# Chlamydomonas reinhardtii FAP215 Flagellar Associated Protein 215 5-nucleotidase aka Cre03.g180450.t1.2 [CHLRE_03g180450v5]

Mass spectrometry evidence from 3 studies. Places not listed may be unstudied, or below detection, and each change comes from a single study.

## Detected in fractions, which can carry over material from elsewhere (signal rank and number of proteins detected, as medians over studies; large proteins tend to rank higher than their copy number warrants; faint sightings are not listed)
• flagella, membrane and matrix; #65 of 560 (1 study)
• cilia; #95 of 940 (1 study)

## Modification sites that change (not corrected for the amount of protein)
• S60 phosphorylation (CHLRE_03g180450v5): high light for 24 h vs normal light — Chlamydomonas reinhardtii cells grown photoautotrophically in TP medium (strains CC-124, CC-125 and CC-4375 IFT46::YFP) — 4.4-fold lower (n=12)